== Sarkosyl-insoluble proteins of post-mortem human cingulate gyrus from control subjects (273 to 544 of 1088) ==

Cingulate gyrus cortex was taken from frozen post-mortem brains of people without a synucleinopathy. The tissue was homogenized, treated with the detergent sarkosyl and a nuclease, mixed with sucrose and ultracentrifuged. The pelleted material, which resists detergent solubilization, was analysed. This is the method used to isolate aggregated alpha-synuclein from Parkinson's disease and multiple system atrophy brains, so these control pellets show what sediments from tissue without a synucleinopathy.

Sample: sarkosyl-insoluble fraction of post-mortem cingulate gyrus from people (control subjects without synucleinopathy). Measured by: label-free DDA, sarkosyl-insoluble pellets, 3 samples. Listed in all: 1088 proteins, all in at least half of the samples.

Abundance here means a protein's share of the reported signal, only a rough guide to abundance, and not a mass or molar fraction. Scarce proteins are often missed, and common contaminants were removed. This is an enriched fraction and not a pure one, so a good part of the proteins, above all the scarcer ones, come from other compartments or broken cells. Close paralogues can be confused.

VIM: 210 ppm, usual location: cytoplasm and cytoskeleton; CFL2: 210 ppm, usual location: nucleus and cytoplasm; HNRNPU: 210 ppm, usual location: nucleus and chromosome; SEPTIN2: 210 ppm, usual location: cytoplasm and cytoskeleton; YWHAH: 210 ppm; HNRNPC: 210 ppm; BASP1: 200 ppm, usual location: cell membrane and cell projection; ASAH1: 200 ppm; GNAS: 200 ppm, usual location: cell membrane and apical cell membrane; CP: 200 ppm, usual location: secreted; DSTN: 200 ppm; MACROH2A1: 200 ppm, usual location: nucleus and chromosome; IGSF9B: 200 ppm, usual location: postsynaptic cell membrane and postsynaptic density; CLIC4: 200 ppm, usual location: cytoplasm and cytoskeleton; MYH10: 190 ppm, usual location: cell projection and lamellipodium; PACSIN1: 190 ppm, usual location: cytoplasm and cell projection; SYP: 190 ppm, usual location: cytoplasmic vesicle and secretory vesicle; SEPT11: 190 ppm; CA1: 190 ppm, usual location: cytoplasm; C1QC: 190 ppm, usual location: secreted and cell surface; MAP1B: 190 ppm, usual location: cytoplasm and cytoskeleton; ACOX3: 190 ppm, usual location: peroxisome; GPD2: 190 ppm, usual location: mitochondrion; APCS: 190 ppm, usual location: secreted.
HNRNPD: 190 ppm; HSPA1B: 180 ppm; HDAC11: 180 ppm; SLC25A3: 180 ppm, usual location: mitochondrion; GNAI1: 180 ppm, usual location: nucleus and cytoplasm; TPPP: 180 ppm, usual location: Golgi and cytoplasm; RPL19: 180 ppm, usual location: cytoplasm; ARHGDIA: 180 ppm, usual location: cytoplasm; UBA1: 180 ppm, usual location: cytoplasm and mitochondrion; RPL18A: 170 ppm; SLC25A4: 170 ppm, usual location: mitochondrion and membrane; ATP1A2: 170 ppm; ATP5PO: 170 ppm, usual location: mitochondrion; RTN3: 170 ppm, usual location: endoplasmic reticulum and Golgi; CALM2: 170 ppm; RPS4X: 170 ppm, usual location: cytoplasm and nucleus; GNA13: 170 ppm, usual location: cell membrane and melanosome; ALAD: 170 ppm, usual location: cytoplasm and cytosol; CS: 160 ppm, usual location: mitochondrion; LIPE: 160 ppm, usual location: cell membrane and membrane; FMNL2: 160 ppm, usual location: cytoplasm; CARNS1: 160 ppm; RNH1: 160 ppm, usual location: cytoplasm and nucleus; GLUL: 160 ppm.
CYCS: 160 ppm; ATP6V0A1: 160 ppm, usual location: cytoplasmic vesicle and clathrin-coated vesicle membrane; GNAQ: 160 ppm, usual location: cell membrane and Golgi; PFN1: 160 ppm, usual location: cytoplasm and cytoskeleton; KIF21A: 160 ppm; SERPINA3: 150 ppm, usual location: secreted; GSTP1: 150 ppm, usual location: cytoplasm and mitochondrion; IGSF8: 150 ppm, usual location: cell membrane; PLCB1: 150 ppm, usual location: nucleus and cytoplasm; RPL3: 150 ppm, usual location: nucleus and nucleolus; MTCH1: 150 ppm, usual location: mitochondrion; HNRNPA1: 140 ppm; MAP1A: 140 ppm; RPL10A: 140 ppm, usual location: cytoplasm; MYH11: 140 ppm, usual location: melanosome; VAT1: 140 ppm, usual location: cytoplasm and mitochondrion; BGN: 140 ppm, usual location: secreted and extracellular space; TGM2: 140 ppm, usual location: cytoplasm and cytosol; RPL22: 140 ppm; PEPD: 140 ppm; ATP5F1C: 140 ppm, usual location: mitochondrion; ALDH9A1: 130 ppm, usual location: cytoplasm and cytosol; HSPD1: 130 ppm, usual location: mitochondrion; NPEPL1: 130 ppm.
ARF3: 130 ppm, usual location: Golgi and cytoplasm; RPS26: 130 ppm, usual location: cytoplasm and cytosol; MSN: 120 ppm, usual location: cell membrane and cytoplasm; DYNLL1: 120 ppm, usual location: cytoplasm and cytoskeleton; PFKP: 120 ppm, usual location: cytoplasm; RTN4: 120 ppm, usual location: endoplasmic reticulum and cell membrane; IGLL5: 120 ppm; NME1: 120 ppm, usual location: cytoplasm and nucleus; SHTN1: 120 ppm, usual location: perikaryon and cell projection; TF: 120 ppm, usual location: secreted; PPP3CA: 120 ppm, usual location: cytoplasm and cell membrane; NAPB: 120 ppm, usual location: membrane; GSS: 120 ppm; RAB7A: 120 ppm, usual location: cytoplasmic vesicle and phagosome membrane; TUBB4B: 120 ppm, usual location: cytoplasm and cytoskeleton; AQP4: 120 ppm, usual location: cell membrane and basolateral cell membrane; BIN1: 120 ppm, usual location: nucleus and cytoplasm; RPL5: 120 ppm; DSP: 120 ppm, usual location: cell junction and desmosome; PYGB: 110 ppm; ACADM: 110 ppm; PPP2R1A: 110 ppm, usual location: cytoplasm and nucleus; EPB41L2: 110 ppm; CRYL1: 110 ppm, usual location: cytoplasm.
YWHAQ: 110 ppm, usual location: cytoplasm; VXN: 110 ppm; HNRNPR: 110 ppm, usual location: nucleus and microsome; DEFA1: 110 ppm, usual location: secreted; TMEM106B: 110 ppm, usual location: late endosome membrane and lysosome; ADARB2: 110 ppm, usual location: nucleus; NID1: 110 ppm, usual location: secreted and extracellular space; CRP: 110 ppm, usual location: secreted; PPT1: 110 ppm; RAB2A: 110 ppm, usual location: endoplasmic reticulum and melanosome; RAB1B: 110 ppm, usual location: cytoplasm and membrane; OTUB1: 110 ppm; PRAF2: 110 ppm, usual location: endosome membrane; SLC25A6: 110 ppm, usual location: mitochondrion and membrane; DNM3: 110 ppm, usual location: cytoplasm and cytoskeleton; ARPC4: 110 ppm, usual location: cytoplasm and cytoskeleton; MAP2: 100 ppm, usual location: cytoplasm and cytoskeleton; TUBB3: 100 ppm, usual location: cytoplasm and cytoskeleton; H1-10: 100 ppm, usual location: nucleus and chromosome; RPL28: 100 ppm; SCRN1: 100 ppm, usual location: cytoplasm; MT-CO2: 100 ppm, usual location: mitochondrion; ASPA: 100 ppm, usual location: cytoplasm and nucleus; SNRPD3: 100 ppm, usual location: cytoplasm and cytosol.
EPDR1: 100 ppm, usual location: lysosome and secreted; C1QB: 100 ppm; SYN2: 99 ppm, usual location: synapse; HP1BP3: 99 ppm; SNCA: 99 ppm; GSTO1: 98 ppm, usual location: cytoplasm and cytosol; VAMP2: 97 ppm; PLS3: 97 ppm; LANCL1: 96 ppm, usual location: cytoplasm and cell membrane; VDAC3: 96 ppm, usual location: mitochondrion and membrane; PRDX5: 95 ppm, usual location: mitochondrion and cytoplasm; RAB3A: 95 ppm, usual location: cytoplasm and cytosol; GNA11: 94 ppm, usual location: cell membrane and cytoplasm; AP2A2: 94 ppm, usual location: cell membrane and membrane; RPS16: 94 ppm; NOP58: 94 ppm, usual location: nucleus and nucleolus; SLC25A11: 93 ppm, usual location: mitochondrion; RAP1GDS1: 92 ppm, usual location: cytoplasm and cytosol; HSPA5: 92 ppm, usual location: endoplasmic reticulum and melanosome; PDHA1: 91 ppm, usual location: mitochondrion; CAP1: 90 ppm, usual location: cell membrane; SDHA: 89 ppm, usual location: mitochondrion; VPS35: 89 ppm, usual location: cytoplasm and membrane; ATP1B2: 88 ppm, usual location: cell membrane.
ATP6V1B2: 88 ppm, usual location: apical cell membrane and melanosome; REEP2: 87 ppm, usual location: membrane; DUSP26: 87 ppm, usual location: cytoplasm and nucleus; TUFM: 87 ppm, usual location: mitochondrion; SERPINA1: 87 ppm, usual location: secreted and endoplasmic reticulum; RAB11B: 87 ppm, usual location: recycling endosome membrane and cytoplasmic vesicle; RPS3A: 86 ppm; GSR: 86 ppm, usual location: mitochondrion and cytoplasm; MAPRE2: 85 ppm, usual location: cytoplasm and cytoskeleton; GYS1: 84 ppm; ALDH6A1: 84 ppm, usual location: mitochondrion; ACTN4: 82 ppm, usual location: nucleus and cytoplasm; PRDX4: 82 ppm, usual location: cytoplasm and endoplasmic reticulum; USP5: 81 ppm, usual location: cytoplasm and stress granule; SLC1A2: 81 ppm; EIF4A2: 81 ppm; SELENBP1: 80 ppm, usual location: nucleus and cytoplasm; DPP6: 80 ppm; GPNMB: 80 ppm; GLIPR2: 80 ppm, usual location: Golgi; RALA: 80 ppm, usual location: cell membrane and cleavage furrow; RPS24: 80 ppm; MAN2C1: 79 ppm, usual location: cytoplasm; CCT3: 78 ppm.
ALDH2: 78 ppm, usual location: mitochondrion; SIRPA: 78 ppm, usual location: membrane; NDP: 77 ppm, usual location: secreted; IMPA1: 77 ppm, usual location: cytoplasm; PDHB: 77 ppm, usual location: mitochondrion; NAXD: 77 ppm, usual location: mitochondrion; SHISA4: 77 ppm, usual location: membrane; A2M: 76 ppm, usual location: secreted; GJA1: 76 ppm, usual location: cell membrane and cell junction; TIMP3: 75 ppm, usual location: secreted and extracellular space; GAP43: 75 ppm, usual location: cell membrane and cell projection; RPS11: 75 ppm, usual location: cytoplasm and nucleus; CCT6A: 75 ppm, usual location: cytoplasm; CAMKV: 74 ppm, usual location: cell membrane and cytoplasmic vesicle membrane; MAP7D1: 74 ppm, usual location: cytoplasm and cytoskeleton; SNX3: 74 ppm, usual location: early endosome and cytoplasmic vesicle; PDXK: 73 ppm; HTRA1: 73 ppm, usual location: cell membrane and secreted; PFN2: 72 ppm, usual location: cytoplasm and cytoskeleton; MAP1LC3B: 72 ppm, usual location: cytoplasmic vesicle and autophagosome membrane; CAVIN1: 72 ppm, usual location: membrane and caveola; ACAT2: 72 ppm, usual location: cytoplasm and cytosol; SLC25A5: 71 ppm, usual location: mitochondrion and membrane; IDH2: 71 ppm, usual location: mitochondrion.
NIPSNAP3B: 71 ppm; ECH1: 71 ppm, usual location: mitochondrion and peroxisome; GNAZ: 71 ppm, usual location: membrane; RHOA: 71 ppm, usual location: cell membrane and cytoplasm; ENPP6: 71 ppm, usual location: cell membrane; SV2A: 70 ppm, usual location: presynapse and cytoplasmic vesicle; ABAT: 70 ppm; HEBP1: 69 ppm; YKT6: 69 ppm, usual location: cytoplasm and cytosol; UQCRC1: 69 ppm, usual location: mitochondrion; PFKL: 68 ppm, usual location: cytoplasm; S100A8: 68 ppm, usual location: secreted and cytoplasm; SNAP91: 68 ppm; CAMK2D: 67 ppm; ST13P4: 67 ppm, usual location: cytoplasm; RPL10: 67 ppm; SKP1: 66 ppm; DNAJC6: 66 ppm, usual location: cytoplasmic vesicle and clathrin-coated vesicle; RAB14: 66 ppm, usual location: recycling endosome and early endosome membrane; C4BPA: 66 ppm, usual location: secreted; GAPDHS: 66 ppm, usual location: cytoplasm; RDX: 66 ppm; ANK2: 66 ppm; APOA1: 65 ppm, usual location: secreted.
AP2B1: 64 ppm; IDH3A: 64 ppm, usual location: mitochondrion; SUCLA2: 64 ppm; ANLN: 64 ppm, usual location: nucleus and cytoplasm; HBD: 64 ppm; RAB29: 64 ppm, usual location: cell membrane and cytoplasm; MAPK3: 63 ppm; NPM1: 63 ppm, usual location: nucleus and nucleolus; ANXA2: 63 ppm, usual location: secreted and extracellular space; PDCD6IP: 63 ppm, usual location: cytoplasm and cytosol; COL1A2: 62 ppm; AMPH: 62 ppm, usual location: cytoplasmic vesicle and secretory vesicle; RPS13: 62 ppm, usual location: cytoplasm and nucleus; ORM1: 61 ppm, usual location: secreted; RBP1: 61 ppm; GATD3B: 61 ppm; MARCKS: 61 ppm, usual location: cell membrane and cytoplasm; ATP6V0D1: 61 ppm; NDRG2: 60 ppm, usual location: cytoplasm and perinuclear region; YES1: 60 ppm; CDK18: 59 ppm; HSPA9: 59 ppm, usual location: mitochondrion and nucleus; CRYM: 59 ppm, usual location: cytoplasm; NEGR1: 59 ppm, usual location: cell membrane.
NAPA: 58 ppm, usual location: cell membrane; PSD3: 58 ppm; ATP5PB: 58 ppm, usual location: mitochondrion; EPB41L1: 58 ppm; HNRNPK: 57 ppm, usual location: cytoplasm and nucleus; COX5B: 57 ppm, usual location: mitochondrion; H1-5: 57 ppm, usual location: nucleus and chromosome; PRDX3: 56 ppm, usual location: mitochondrion and cytoplasm; QPRT: 56 ppm; GRHPR: 56 ppm; DDAH1: 56 ppm; SLC12A5: 56 ppm, usual location: cell membrane and cell projection; CD47: 56 ppm, usual location: cell membrane; GSTM3: 56 ppm, usual location: cytoplasm; ERC1: 56 ppm; ATP2A2: 56 ppm, usual location: endoplasmic reticulum and sarcoplasmic reticulum membrane; MAPK1: 56 ppm, usual location: cytoplasm and cytoskeleton; RUFY3: 55 ppm, usual location: cytoplasm and endomembrane system; HACD3: 55 ppm, usual location: endoplasmic reticulum; PCMT1: 55 ppm, usual location: cytoplasm and cytosol; ACYP2: 55 ppm; LMNA: 54 ppm, usual location: nucleus and nucleoplasm; NRCAM: 54 ppm; JUP: 54 ppm, usual location: cell junction and adherens junction.
HSD17B12: 54 ppm, usual location: endoplasmic reticulum; AP3D1: 54 ppm, usual location: cytoplasm and Golgi; SEPTIN6: 54 ppm, usual location: cytoplasm and cytoskeleton; KBTBD11: 54 ppm; RIDA: 53 ppm, usual location: cytoplasm and nucleus; 40S ribosomal protein S15a (H3BN98): 53 ppm; ACTR1A: 52 ppm, usual location: cytoplasm and cytoskeleton; FBXO2: 51 ppm, usual location: cytoplasm and microsome membrane.